**Arabidopsis thaliana CFM4 – At4g39040**

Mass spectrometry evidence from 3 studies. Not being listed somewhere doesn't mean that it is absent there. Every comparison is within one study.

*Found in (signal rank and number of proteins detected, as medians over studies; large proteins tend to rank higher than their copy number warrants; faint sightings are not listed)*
seedling	no. 3500 of 6300 (2 studies, 3100 to 3800)

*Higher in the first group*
seeds of Arabidopsis thaliana accession Col-0 | imbibed (48 h) vs after-ripened seeds, monosomal fraction | 25-fold (n=3)
seeds of Arabidopsis thaliana accession Col-0 | imbibed (48 h) vs freshly harvested seeds, polysomal fraction | 7.1-fold (n=3)

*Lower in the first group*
seeds of Arabidopsis thaliana accession Cvi-0 vs seeds of Arabidopsis thaliana accession Col-0 | Cvi-0 vs Col-0, imbibed seeds, monosomal fraction | 38-fold (n=3)